**miple2 (Midkine and pleiotrophin 2, isoform D), Drosophila melanogaster [M9PDI0]**

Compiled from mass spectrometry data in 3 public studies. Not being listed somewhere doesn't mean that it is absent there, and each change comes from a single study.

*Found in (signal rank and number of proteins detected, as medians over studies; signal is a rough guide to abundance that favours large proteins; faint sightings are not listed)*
prepupa	#4300 of 6900 (1 study)

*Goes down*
P. entomophila infection (16 h) vs uninfected [dissected guts of adult male Drosophila melanogaster]: 1.6× (n=5)
P. entomophila infection (16 h) vs uninfected [dissected guts of adult female Drosophila melanogaster]: 2.5× (n=5)
heterozygous dilp1 mutation vs mtDNA mutator alone [whole third instar Drosophila melanogaster larvae]: 1.8× (n=4)
heterozygous tim14 mutation vs mtDNA mutator alone [whole third instar Drosophila melanogaster larvae]: 2.4× (n=4)